Fjoh_2537, Cytochrome c oxidase, cbb3-type, subunit I in Flavobacterium johnsoniae

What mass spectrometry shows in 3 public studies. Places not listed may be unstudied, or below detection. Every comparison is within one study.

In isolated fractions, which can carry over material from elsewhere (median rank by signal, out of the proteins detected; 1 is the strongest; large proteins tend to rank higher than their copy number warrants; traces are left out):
• cultured cells, membranes: rank 18 of 1700 (2 studies, 7 to 30)
• cultured cells, soluble fraction: rank 26 of 2400 (1 study)
• cultured cells, outer membrane: rank 39 of 1800 (1 study)
• cultured cells, culture medium: rank 360 of 1200 (1 study)

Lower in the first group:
• BamA depletion (aTC removed 6 h) vs BamA induced (with aTC) — membranes of Flavobacterium johnsoniae UW101 bamA depletion strain grown in CYE medium — 2.3x (n=3)